Probable glucosamine 6-phosphate N-acetyltransferase (Gnpnat), Drosophila melanogaster

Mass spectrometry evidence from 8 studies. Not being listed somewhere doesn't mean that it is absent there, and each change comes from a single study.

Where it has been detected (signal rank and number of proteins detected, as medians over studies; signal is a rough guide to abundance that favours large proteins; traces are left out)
• prepupa; no. 1700 of 6900 (1 study)
• S2R+ cells; no. 1500 of 4200 (1 study)
• larva; no. 1700 of 5100 (2 studies, 1500 to 1800)
• testis; no. 3000 of 5700 (1 study)
• head; no. 3200 of 5300 (3 studies, 1900 to 3500)

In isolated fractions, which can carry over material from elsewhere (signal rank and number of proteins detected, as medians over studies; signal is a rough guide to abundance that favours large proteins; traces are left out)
• L2-4 cells, soluble nuclear extract; no. 680 of 3800 (1 study)
• L2-4 cells, chromatin; no. 680 of 3400 (1 study)

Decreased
• POLγ exonuclease-deficient mtDNA mutator vs tamas wild-type control, in whole third instar Drosophila melanogaster larvae: 1.6-fold (n=4)